**orf19.11353, Nucleoporin POM33, Candida albicans**

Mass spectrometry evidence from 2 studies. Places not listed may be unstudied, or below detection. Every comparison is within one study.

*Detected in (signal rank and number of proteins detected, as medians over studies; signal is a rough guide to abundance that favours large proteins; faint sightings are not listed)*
cultured cells  rank 2000 of 3300 (1 study)
bone marrow-derived macrophages (Mus musculus with Candida albicans)  rank 6000 of 9300 (1 study)

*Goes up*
Spider medium vs YNB minimal medium, in Candida albicans SC5314 cells: 2.3x (n=4)